**LOC100819760 (Ubiquitin-like modifier-activating enzyme 5), Glycine max**

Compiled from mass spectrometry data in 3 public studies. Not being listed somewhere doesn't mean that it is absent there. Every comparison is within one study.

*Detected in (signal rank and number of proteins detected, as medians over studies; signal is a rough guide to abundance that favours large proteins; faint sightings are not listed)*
- alternative protein food | rank 2000 of 4300 (1 study)
- leaf | rank 4200 of 7200 (1 study)

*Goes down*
- roots including hypocotyl of 4-day-old soybean seedlings, cultivar Enrei | flooding (2 days) vs non-flooded, in wild type | quantified only in WT control (n=3)